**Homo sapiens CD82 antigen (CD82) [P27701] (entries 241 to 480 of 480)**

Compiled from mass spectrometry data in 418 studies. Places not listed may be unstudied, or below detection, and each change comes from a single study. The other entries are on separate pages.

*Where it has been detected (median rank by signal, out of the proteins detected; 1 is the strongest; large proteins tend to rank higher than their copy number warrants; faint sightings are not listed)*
- RC-K8 cells; no. 5100 of 7800 (1 study)
- K562 cells; no. 5000 of 7300 (3 studies, 4900 to 5200)
- LS180 cells; no. 6100 of 11000 (1 study)
- HCT116 cells; no. 5400 of 8300 (1 study)
- hippocampal graft (Homo sapiens with Mus musculus); no. 5200 of 7600 (1 study)
- HEK293 cells; no. 6300 of 11000 (1 study)
- 1321N1 cells; no. 6400 of 11000 (1 study)
- TT cells; no. 5600 of 8100 (1 study)
- blood outgrowth endothelial cells; no. 5700 of 8300 (1 study)
- KYSE-270 cells; no. 5700 of 8300 (1 study)
- PSN1 cells; no. 6100 of 8900 (1 study)
- lymphoma cell lines; no. 6400 of 9100 (1 study)
- iPSC-derived cardiomyocytes; no. 7000 of 11000 (1 study)

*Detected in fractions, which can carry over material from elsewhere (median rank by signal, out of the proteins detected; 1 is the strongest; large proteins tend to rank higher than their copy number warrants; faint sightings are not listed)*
- BJAB cells, cell surface; no. 8 of 940 (1 study)
- C91/PL cells, virions (Homo sapiens with Human T-lymphotropic virus 1); no. 12 of 2100 (1 study)
- vascular smooth muscle cells, extracellular vesicles; no. 42 of 3900 (1 study)
- P493-6 cells, membranes; no. 60 of 2700 (1 study)
- MM.1S cells, cell surface; no. 63 of 2900 (1 study)
- SupT1 cells, virions (Homo sapiens with Human immunodeficiency virus 1); no. 23 of 370 (1 study)
- MT-2 cells, extracellular vesicles (Homo sapiens with human T-lymphotropic virus 1); no. 34 of 570 (1 study)
- EBV B lymphoblastoid cells, cell surface; no. 88 of 2700 (1 study)
- ARPE-19 cells, extracellular vesicles; no. 73 of 1700 (1 study)
- regulatory T cells, extracellular vesicles; no. 58 of 840 (1 study)
- pancreatic stellate cells, cell surface; no. 87 of 1800 (1 study)
- CD4+ T cells, extracellular vesicles; no. 72 of 1000 (1 study)
- Jurkat cells, extracellular vesicles; no. 160 of 4100 (2 studies, 46 to 260)
- CD8+ T cells, extracellular vesicles; no. 66 of 580 (1 study)
- natural killer cells, extracellular vesicles; no. 74 of 700 (1 study)
- MDA-MB-231 cells, cell surface; no. 39 of 170 (1 study)
- 786-O cells, extracellular vesicles; no. 79 of 690 (1 study)
- MCF10A cells, extracellular vesicles; no. 100 of 1000 (3 studies, 70 to 240)
- COLO 205 cells, extracellular vesicles; no. 160 of 2100 (1 study)
- MOLM-14 cells, extracellular vesicles; no. 200 of 2800 (1 study)
- HUVEC, extracellular vesicles (Homo sapiens with Zika virus); no. 100 of 660 (1 study)
- IMR-90 cells, lysosomes; no. 150 of 1300 (1 study)
- HT-29 cells, extracellular vesicles; no. 200 of 2300 (1 study)
- MDA-MB-231 cells, extracellular vesicles; no. 170 of 1400 (4 studies, 72 to 280)
- HFFF-TERT fibroblasts, cell surface; no. 200 of 1900 (2 studies, 200 to 210)
- prefrontal cortex, small extracellular vesicles; no. 100 of 440 (1 study)
- amniotic fluid, extracellular vesicles; no. 290 of 3400 (3 studies, 210 to 540)
- MDA-MB-231 cells, perchloric acid-soluble fraction; no. 120 of 540 (1 study)
- lung, extracellular vesicles; no. 220 of 1800 (1 study)
- fibroblasts, culture medium; no. 200 of 1300 (1 study)
- MIA PaCa-2 cells, cell surface; no. 210 of 1300 (1 study)
- cerebrospinal fluid, extracellular vesicles; no. 130 of 470 (1 study)
- REH cells, cell surface; no. 290 of 2300 (1 study)
- A3.01 cells, extracellular vesicles; no. 180 of 770 (1 study)
- PANC-1 cells, cell surface; no. 250 of 1400 (1 study)
- HF-TERT fibroblasts, cell surface (Homo sapiens with human cytomegalovirus); no. 270 of 1700 (1 study)
- brain white matter, myelin; no. 470 of 4600 (1 study)
- cardiac progenitor cells, extracellular vesicles; no. 210 of 880 (1 study)
- PLB-985 cells, extracellular vesicles (Homo sapiens with Aspergillus fumigatus); no. 280 of 1500 (1 study)
- MDA-MB-468 cells, culture medium; no. 380 of 2400 (1 study)
- MRC-5 cells, membranes; no. 400 of 2800 (1 study)
- ARH-77 cells, cell surface; no. 390 of 2500 (1 study)
- PLB-985 cells, extracellular vesicles; no. 310 of 1500 (1 study)
- ascites, extracellular vesicles; no. 320 of 1500 (1 study)
- HaCaT cells, cell surface; no. 280 of 1100 (1 study)
- blood plasma, extracellular vesicles; no. 340 of 1400 (2 studies, 250 to 430)
- DOK cells, migrasomes; no. 440 of 2300 (1 study)
- myoblasts, membranes; no. 510 of 3000 (1 study)
- appendix, lysosome-enriched fraction; no. 460 of 2100 (1 study)
- RL95-2 cells, extracellular vesicles; no. 400 of 1400 (1 study)
- ARPE-19 cells, early endosomes; no. 530 of 2600 (1 study)
- trophectoderm stem cells, extracellular vesicles; no. 540 of 2300 (1 study)
- brain, extracellular vesicles; no. 560 of 2400 (2 studies, 360 to 760)
- TOM-1 cells, cell surface; no. 600 of 2300 (1 study)
- myotubes, culture medium; no. 630 of 2500 (1 study)
- glioblastoma cells, mitochondria-associated membranes; no. 1100 of 7500 (1 study)
- ARPE-19 cells, late endosomes; no. 640 of 2400 (1 study)
- PANC-1 cells, extracellular vesicles; no. 670 of 2500 (1 study)
- AMO-1 cells, cell surface; no. 830 of 3400 (1 study)
- K562 cells, lysosomes; no. 940 of 3700 (1 study)
- iPSC-derived astrocytes, extracellular vesicles; no. 800 of 2700 (1 study)
- white matter, extracellular vesicles; no. 980 of 3500 (1 study)
- angular gyrus, sarkosyl-insoluble fraction; no. 1100 of 4000 (1 study)
- spinal cord, synaptoneurosomes; no. 1400 of 5500 (1 study)
- rhabdomyosarcoma cells, membranes; no. 1300 of 4500 (1 study)
- IMR-90 cells, soluble fraction; no. 1600 of 7100 (1 study)

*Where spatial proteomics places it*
- plasma membrane; MRC-5 cells, fibroblasts, liver, SGBS adipocytes
- endoplasmic reticulum (UniProt gives cell membrane and cytoplasmic vesicle); MRC-5 cells, fibroblasts

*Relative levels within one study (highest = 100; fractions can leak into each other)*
- upper aerodigestive tract cancer cell lines 100, kidney cancer cell lines 54, central nervous system cancer cell lines 51, breast cancer cell lines 51, down to endometrium cancer cell lines 18
- hCMEC/D3 cells plasma membrane 100, hCMEC/D3 cells crude membranes 65, HBMEC/ciB cells plasma membrane 12, HBMEC/ciB cells crude membranes 9
- HCC1187 cells 100, HCC70 cells 61, BT-549 cells 45, HCC1937 cells 35, down to MCF7 cells 14
- SUM149PT cells 100, T47D cells 93, BT-20 cells 48, MDA-MB-157 cells 38, down to MCF7 cells 17
- MDA-MB-468 cells 100, HCC1599 cells 73, HCC2157 cells 73, BT-549 cells 71, down to MDA-MB-453 cells 35
- EBV B lymphoblastoid cells cell surface 100, REH cells cell surface 22, TOM-1 cells cell surface 8, SUP-B15 cells cell surface 5, down to BEL-1 cells cell surface 1
- UT-7 cells 100, ML-2 cells 54, SD-1 cells 53, SET-2 cells 47, down to EOL-1 cells 14
- RPMI-7951 cells 100, SK-MEL-1 cells 83, SK-MEL-3 cells 31, G-361 cells 27, down to A375 cells 4
- COG-LL-356h cells 100, CCRF-SB cells 77, MOLT-13 cells 76, A3 cells 75, down to Kasumi-2 cells 7
- SU.86.86 cells 100, TT cells 29, KYSE-270 cells 24, COR-L24 cells 13
- fractions of trophectoderm stem cells: extracellular vesicles 100
- Jurkat cells 100, CAL-33 cells 69, HEK293T cells 5
- vertebra 100, skull 70, pelvis 44
- stromal vascular fraction 100, white adipose tissue 77, adipocytes 50
- Jurkat cells 100, LPS141 cells 55, A431 cells 54, SK-MEL-147 cells 7, down to SK-MEL-2 cells 4
- AsPC-1 cells 100, SW1990 cells 5, HPAC cells 4, PANC-1 cells 2, down to MIA PaCa-2 cells 1
- GIN31 cells 100, GIN28 cells 39, astrocytes 36, GIN8 cells 35
- GIN31 cells membranes 100, GIN28 cells membranes 63, GIN8 cells membranes 51, astrocytes membranes 27
- MOLM-16 cells 100, NOMO-1 cells 26, K562 cells 3
- MCF10A cells 100, MDA-MB-231 cells 74, BT-549 cells 19
- fractions of MDA-MB-231 cells: small extracellular vesicles 100, large extracellular vesicles 47, motile vesicles 35, blebbisomes 25

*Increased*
- human 1BR3-hTERT immortalized fibroblasts; 6 Gy irradiation (48 h) vs untreated, in PBRM1 knockout cells: 3.5-fold (n=2)
- human A549 lung adenocarcinoma cells; bleomycin (60 ug/mL, 72 h) vs DMSO control: 3.3-fold (n=5)
- human A673 Ewing sarcoma cells; 3D culture vs 2D adherent culture, control shGFP cells: 1.3-fold (n=3)
- primary human brain astrocytes cultured from healthy cortical tissue; SARS-CoV-2 infection vs mock: 1.6-fold (n=3)
- primary human brain astrocytes cultured from healthy cortical tissue; HIV-1 and SARS-CoV-2 co-infection vs mock: 1.7-fold (n=3)
- large extracellular vesicles isolated from blood plasma of healthy adults; 7 days storage vs immediate processing, citrate tube: 19-fold (n=3)
- small extracellular vesicles from immortalized normal human breast fibroblasts; 10 Gy γ-irradiation vs untreated: 7.7-fold (n=3)
- human CHLA-25 Ewing sarcoma cells with doxycycline-inducible EWSR1-ERG shRNA; doxycycline-induced EWSR1-ERG knockdown vs untreated: 4-fold (n=3)
- colon mucosa from surgical resections of humans; inflamed Crohn's disease vs non-IBD control: 1.7-fold (n=8)
- cultured human cells; FBL knockdown vs scrambled control, 48 h: 1.9-fold (n=3)
- cultured human cells; FBL knockdown vs scrambled control, 96 h: 2.8-fold (n=3)
- human Daoy medulloblastoma cells; LIN28B siRNA vs non-targeting control siRNA: 1.7-fold (n=3)
- normal human dermal fibroblasts cultured in vitro; conversion into adipocyte-like cells vs non-converted fibroblasts: 7.7-fold (n=6)
- adipocytes differentiated in culture from stromal vascular fraction cells of human subcutaneous adipose tissue; rosiglitazone vs solvent control: 1.6-fold (n=7)
- microdissected parenchymal regions of pancreas from pancreatic ductal adenocarcinoma patients; neoplastic parenchyma vs histologically healthy acinar parenchyma: 3.2-fold (n=9)
- frontal cortex tissue homogenates from human donors; Alzheimer's disease (Braak 4-6) vs non-demented controls (Braak 0-3): 1.8-fold (n=30)
- frontal cortex tissue homogenates from human donors; cerebral amyloid angiopathy vs non-demented controls (Braak 0-3): 1.7-fold (n=5)
- human gingival fibroblasts cultured in vitro; HSV-1 infection 48 h vs 0 h: 1.9-fold (n=3)
- human gingival fibroblasts cultured in vitro; HSV-1 infection 72 h vs 0 h: 2.3-fold (n=3)
- human HCC827 lung adenocarcinoma cells; gefitinib-resistant HCC827/GR vs parental HCC827: quantified only in GR resistant (n=3)
- human HEK293T cells; chronic heat stress 39 °C for 4 days vs 37 °C, wild type: 7.8-fold (n=3)
- human HL-60 acute myeloid leukemia cells; venetoclax-azacitidine resistant subline vs parental: 3.5-fold (n=4)
- human HMC3 microglial cells; Torin2 (24 h) vs DMSO: 3-fold (n=3)
- human HT-1080 fibrosarcoma cells; miR-940 overexpression vs control pre-miR transfection: 2-fold (n=4)
- human HT-1080 fibrosarcoma cells; RSL3 vs vehicle (DMSO): 1.4-fold (n=3)
- human HT-1080 cells; PSTK knockout vs wild type: 4.2-fold (n=5)
- human HT-1080 cells; PSTK knockout vs wild type, both treated with BSO: 4.8-fold (n=5)
- NP-40-soluble fraction of human IMR90 lung fibroblasts; replicative senescent vs proliferative: 1.8-fold (n=4)
- NP-40-soluble fraction of human IMR90 lung fibroblasts; replicative senescent vs proliferative, both ATP-supplemented: 1.8-fold (n=4)
- total lysate of human IMR90 lung fibroblasts; replicative senescent vs proliferative: 2-fold (n=4)
- human IMR90 lung fibroblasts; replicative senescent vs proliferative cells: 2.1-fold (n=4)
- human IMR90 lung fibroblasts; replicative senescence vs proliferative cells: 1.6-fold (n=4)
- human IMR90 lung fibroblasts; replicative senescence vs proliferative: 1.6-fold (n=4)
- human IMR90 lung fibroblasts; replicative senescence vs proliferative, both treated with 8 uM Bortezomib for 4 h: 1.6-fold (n=4)
- H9 human embryonic stem cells differentiating into induced neurons by NGN2 induction; day 1 vs day 0 of neuronal differentiation: 5.3-fold (n=2)
- H9 human embryonic stem cells differentiating into induced neurons by NGN2 induction; day 2 vs day 0 of neuronal differentiation: 12-fold (n=2)
- H9 human embryonic stem cells differentiating into induced neurons by NGN2 induction; day 4 vs day 0 of neuronal differentiation: 5-fold (n=2)
- H9 human embryonic stem cells differentiating into induced neurons by NGN2 induction; day 6 vs day 0 of neuronal differentiation: 3.3-fold (n=2); this study has 3 more such comparisons
- small extracellular vesicles from the supernatant of human iPSC-derived astrocytes; TNFα and IL-1β stimulation (14 days) vs unstimulated: 7.7-fold (n=5)
- human Jurkat T cells; activation for 6 h vs unstimulated: 1.7-fold (n=3)
- human Jurkat T cells; activation for 18 h vs unstimulated: 3.7-fold (n=3)
- lysosomes isolated by Lyso-IP from human K562 CRISPRi cells (total lysosomal extract); MYLIP knockdown vs non-targeting control: 1.7-fold (n=3)
- human KASUMI-2 acute lymphoblastic leukemia cells; triciribine (24 h) vs DMSO (24 h): 1.4-fold (n=4)
- human MDA-MB-231 breast cancer cells; palbociclib (7 days) vs DMSO, in serum-containing medium: 1.5-fold (n=2)
- human MDA-MB-231 triple-negative breast cancer cells; radioresistant vs parental (radiosensitive): 8.3-fold (n=3)
- human MEG-01 megakaryoblastic cells; wild-type FLI1 overexpression vs empty vector: 1.5-fold (n=4)
- human MHH-ES-1 Ewing sarcoma cells with doxycycline-inducible EWSR1-FLI1 shRNA; doxycycline-induced EWSR1-FLI1 knockdown vs untreated: 3.7-fold (n=3)
- human MOLM-14 acute myeloid leukemia cells; 100 nM crenolanib vs DMSO control: 1.4-fold (n=3)
- human MOLM-14 acute myeloid leukemia cells; crenolanib plus HPI-1 combination vs DMSO control: 1.3-fold (n=3)
- in vitro polarized macrophages derived from blood monocytes of healthy donors; M1 polarization (LPS + IFN-gamma) vs M2 polarization (IL-4 + IL-13): quantified only in M1 macrophages (n=3)
- monocyte-derived myeloid cells from healthy human blood donors; CAF-induced MDSC vs immature dendritic cells: 2.9-fold (n=3)
- human OCI-Ly8 diffuse large B cell lymphoma cells; EZH2 inhibitor vs DMSO: 1.6-fold (n=4)
- human OE33 oesophageal adenocarcinoma cells; radioresistant OE33R vs parental radiosensitive OE33P: 2.6-fold (n=4)
- human RC-K8 lymphoma cell clones; ZNF217 knockout vs wild type: 2.5-fold (n=4)
- human RD-ES Ewing sarcoma cells with doxycycline-inducible EWSR1-FLI1 shRNA; doxycycline-induced EWSR1-FLI1 knockdown vs untreated: 3.4-fold (n=3)
- human RPE1 cells arrested in G1 with palbociclib; palbociclib 6 days vs 2 days: 3.4-fold (n=3)
- human RPE1 cells arrested in G1 with palbociclib; palbociclib alone (enlarged) vs palbociclib plus Torin1 for 6 days: 2.6-fold (n=3)
- human SK-HEP-1 hepatocellular carcinoma cells; 3D culture vs 2D culture: 1.5-fold (n=4)
- human SW1222 colorectal cancer cells; hypoxia vs normoxia, both at pH 7.4: quantified only in hypoxia pH 7.4 (n=3)
- human U1 promonocytic cells latently infected with HIV-1; prostratin vs untreated: 2.6-fold (n=3)
- human U1 promonocytic cells latently infected with HIV-1; DON vs untreated: 1.7-fold (n=3)
- human U1 promonocytic cells latently infected with HIV-1; DON plus prostratin vs untreated: 2.2-fold (n=3)
- human U251 glioblastoma cells under continuous temozolomide treatment; temozolomide for 6 days vs untreated: 2.2-fold (n=5)
- human U251 glioblastoma cells under continuous temozolomide treatment; temozolomide for 10 days vs untreated: 3.3-fold (n=5)
- human U251 glioblastoma cells under continuous temozolomide treatment; temozolomide for 13 days vs untreated: 2.4-fold (n=5)
- human U251 glioblastoma cells under continuous temozolomide treatment; temozolomide for 21 days vs untreated: 2.2-fold (n=5)
- human U2OS osteosarcoma cells; Nutlin-3a (24 h) vs DMSO, in parental cells: 15-fold (n=10)
- human U2OS osteosarcoma cells; Nutlin-3a (24 h) vs DMSO, in RFX7 knock-out cells: 8.8-fold (n=10)
- human U-2 OS osteosarcoma cells; IFN-γ (24 h) vs untreated control at 24 h: quantified only in IFN-γ 24 h (n=3)
- human U937 promonocytic cells; prostratin vs untreated: 1.5-fold (n=3)
- human U937 promonocytic cells; DON plus prostratin vs untreated: 1.4-fold (n=3)
- human VCaP prostate cancer cells after 2 days in hormone-deprived medium; 1 nM R1881 for 28 h vs DMSO: 1.5-fold (n=3)
- tissue-engineered human veins; reconditioning with whole blood vs decellularized: 2-fold (n=15)
- human WI-38 fibroblast cells; aging vs control: 1.7-fold

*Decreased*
- human 22Rv1 prostate cancer cells vs human RWPE-1 benign prostate epithelial cells; 22Rv1 prostate cancer cells vs benign RWPE-1 cells, both in MEM: 7-fold (n=3)
- differentiated polarized monolayers of human ARPE-19 cells; LPS (24 h) vs untreated: 1.6-fold (n=3)
- human BT-549 breast cancer cells vs human MCF-10A breast epithelial cells; BT-549 triple-negative breast cancer cells vs non-tumorigenic MCF-10A cells: 4.9-fold (n=9)
- human Calu-3 lung adenocarcinoma cells; ancestral SARS-CoV-2 (3 days) vs not infected: 1.4-fold (n=3)
- human Calu-3 lung adenocarcinoma cells; alpha variant SARS-CoV-2 (3 days) vs not infected: 1.4-fold (n=3)
- conditioned basal media from primary human coronary artery smooth muscle cells; L37AY40A mutant anastellin (30 µM, 24 h) vs untreated: 2.2-fold (n=3)
- FACS-sorted erythroid cells from in vitro differentiation of human CD34+ hematopoietic stem and progenitor cells; orthochromatic stage vs polychromatophilic stage: 1.5-fold (n=4)
- laser-microdissected epithelial cells from human fallopian tube lesions and high-grade serous carcinoma; STIL vs FOXJ1-negative epithelium: 2.2-fold (n=8)
- human HEK293 wild-type cells; hypoxia (1% O2, 1 week) vs normoxia (21% O2): quantified only in Normoxia (n=3)
- human HFFF-TERT fibroblasts, cell-surface glycoprotein enrichment; vaccinia virus infection (18 h) vs mock: 2.2-fold (n=2)
- human Hs578T breast cancer cells; CD44 siRNA knockdown vs control: 1.4-fold (n=3)
- human Huh7 cells; 10 µM DUBTAC A1 (48 h) vs DMSO: 2-fold (n=3)
- human induced pluripotent stem cells 201B7 vs human dermal fibroblasts HDF1388 in culture; iPSC 201B7 vs parental dermal fibroblasts: quantified only in Fibroblasts (n=3)
- lysosomes isolated by Lyso-IP from human K562 CRISPRi cells (total lysosomal extract); ATP6V1E1 knockdown vs non-targeting control: 1.4-fold (n=3)
- liver tissue from patients with hepatocellular carcinoma; hepatocellular carcinoma tumor vs adjacent non-tumor tissue: 2.5-fold (n=124)
- human LNCaP prostate cancer cells vs human RWPE-1 benign prostate epithelial cells; LNCaP prostate cancer cells vs benign RWPE-1 cells, both in MEM: 8-fold (n=3)
- lung tissue of non-small cell lung cancer patients; lung tumor vs normal tumor-adjacent tissue: 2.3-fold (n=25)
- early-stage non-small cell lung cancer tumours; large cell neuroendocrine carcinoma vs adenocarcinoma: 1.4-fold (n=10)
- human MCF10A cells; TGF-β1 (10 days) vs untreated: 1.4-fold (n=2)
- human MCF7 breast cancer cells; long-term estrogen-deprived (LTED) vs parental, both serum-starved and unstimulated: quantified only in parental 0 min (n=3)
- human MCF7 breast cancer cells; tamoxifen-resistant (TAMR) vs parental, both serum-starved and unstimulated: quantified only in parental 0 min (n=3)
- human MCF7 breast cancer cells; long-term estrogen-deprived (LTED) cells in their own estrogen-free medium vs parental cells in normal medium: quantified only in parental (n=3)
- human MCF7 breast cancer cells; long-term estrogen deprivation vs parental regular medium: 11-fold (n=3)
- human MDA-MB-231 triple-negative breast cancer cells; TR-57 (150 nM, 48 h) vs DMSO vehicle: 1.6-fold (n=11)
- primary human myotubes differentiated in culture from skeletal muscle myoblasts in serum-free medium; IGF1 supplementation vs none, day 5 of differentiation: 1.5-fold (n=4)
- primary human myotubes differentiated in culture from skeletal muscle myoblasts in serum-free medium; IGF1 supplementation vs none, day 8 of differentiation: 1.6-fold (n=4)
- primary human myotubes differentiated in culture from skeletal muscle myoblasts in serum-free medium; IGF1 supplementation vs none, day 9 of differentiation: 1.6-fold (n=4)
- primary human myotubes differentiated in culture from skeletal muscle myoblasts in serum-free medium; IGF1 supplementation vs none, day 10 of differentiation: 1.6-fold (n=4)
- primary human myotubes differentiated in culture from skeletal muscle myoblasts in serum-free medium; day 10 vs day 1 of differentiation, with IGF1: 1.5-fold (n=4)
- human PC3 prostate cancer cells vs human RWPE-1 benign prostate epithelial cells; PC3 prostate cancer cells vs benign RWPE-1 cells, both in MEM: 9.1-fold (n=3)
- laser-microdissected cells from formalin-fixed prostate tissue of a patient with signet ring cell carcinoma; signet ring carcinoma cells vs non-cancerous epithelial cells: 2.7-fold (n=3)
- human induced pluripotent stem cell-derived retinal pigment epithelium monolayers; 12 h after enzymatic dissociation vs undissociated monolayer: 1.5-fold (n=3)
- human induced pluripotent stem cell-derived retinal pigment epithelium monolayers; 48 h after enzymatic dissociation vs undissociated monolayer: 2-fold (n=3)
- in vitro differentiated human SGBS adipocytes; rosiglitazone vs DMSO (4 days): 1.6-fold (n=4)
- in vitro differentiated human SGBS adipocytes; 10 µM TCBPA vs DMSO (4 days): 1.6-fold (n=4)
- in vitro differentiated human SGBS adipocytes; rosiglitazone vs DMSO (8 days): 1.6-fold (n=3)
- PMA-differentiated human THP-1 macrophages vs human THP-1 cells; PMA-differentiated M0 macrophages vs undifferentiated THP-1 monocytes: 4.8-fold (n=3)
- human U251 glioblastoma cells; 10 µM L41 (72 h) vs untreated: 1.6-fold (n=3)
- urine of people in living kidney transplantation; recipients 4 weeks after transplantation vs donors before transplantation: 2.2-fold (n=23)

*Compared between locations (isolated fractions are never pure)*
- Homo sapiens extracellular vesicles; adipocyte-fraction EVs vs stromal vascular fraction EVs: 3.7-fold lower (n=11)
- Homo sapiens; primary adipocytes vs stromal vascular fraction: 2-fold lower (n=7)
- extracellular vesicles isolated by density gradient from postmortem brain tissue of individuals with Alzheimer's disease; density fraction 4 (endo-lysosomal-enriched EVs) vs fraction 1 (plasma membrane-enriched EVs): 1.7-fold higher (n=8)
- Homo sapiens CD4+ T cells; membrane/organelle fraction vs cytosol, resting cells: 2.7-fold higher (n=3)
- cortical brain tissue of healthy adult humans; isolated cerebral vessels vs bulk cortical tissue: 3.9-fold lower (n=4)
- Homo sapiens; cultured fibroblasts vs cultured keratinocytes: 5.6-fold lower (n=5)
- conditioned medium of human DiFi colorectal cancer cells; exomeres vs extracellular vesicle pellet, 2D culture: 7.9-fold lower (n=3)
- conditioned medium of human DiFi colorectal cancer cells; supermeres vs extracellular vesicle pellet, 2D culture: quantified only in EV pellet 2D (n=3)
- laser-microdissected epithelial cells from human fallopian tube lesions and high-grade serous carcinoma; FOXJ1-positive vs FOXJ1-negative epithelium: 1.5-fold lower (n=25)
- Homo sapiens plasma membrane; HBMEC/ciB vs hCMEC/D3 plasma membrane: 7.7-fold lower (n=3)
- Homo sapiens; immortalized HCMEC/D3 cells vs primary HBMVEC: 2.6-fold higher (n=3)
- extracellular vesicles from conditioned medium of human Jurkat cells; 100,000 g pellet vs 10,000 g pellet: 4.2-fold higher (n=3)
- extracellular vesicles from human MDA-MB-231 breast cancer cells; MoVes vs small EVs: 2.8-fold lower (n=3)
- serum-free conditioned medium of human MRC5 lung fibroblasts; extracellular vesicle fraction vs soluble factor fraction: 24-fold higher (n=5)
- human neural stem cells; nucleus vs cytosol: 1.9-fold higher (n=4)
- Homo sapiens; islets vs exocrine tissue, non-pregnant: 1.8-fold higher (n=6)
- Homo sapiens prefrontal cortex; large EVs vs small EVs, both from non-demented controls: 4.8-fold lower (n=3, technical repeats)
- Homo sapiens cell surface; RS4;11 B-ALL cells vs EBV B lymphoblastoid cells: 46-fold lower (n=3)
- human SW480 colorectal cancer cells; small extracellular vesicles vs cell lysate: quantified only in SW480 sEV (n=3)
- human SW480 colorectal cancer cells; large extracellular vesicles vs cell lysate: quantified only in SW480 lEV (n=3)
- human SW620 colorectal cancer cells; small extracellular vesicles vs cell lysate: quantified only in SW620 sEV (n=3)
- Homo sapiens; fibroblast-like synoviocytes vs mesenchymal stromal cells: 1.7-fold higher (n=5)
- Homo sapiens trophectoderm stem cells; extracellular vesicles vs whole cell lysate: quantified only in EVs (n=6)

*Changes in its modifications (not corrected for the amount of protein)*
- Y261 phosphotyrosine (P27701): human TMD8 lymphoma cells expressing BTK; BTK L528W vs wild-type BTK, both DMSO-treated: 1.7-fold lower (n=2)
- Y261 phosphotyrosine (P27701): human TMD8 lymphoma cells expressing BTK; pirtobrutinib vs DMSO in BTK L528W cells: 1.5-fold higher (n=3)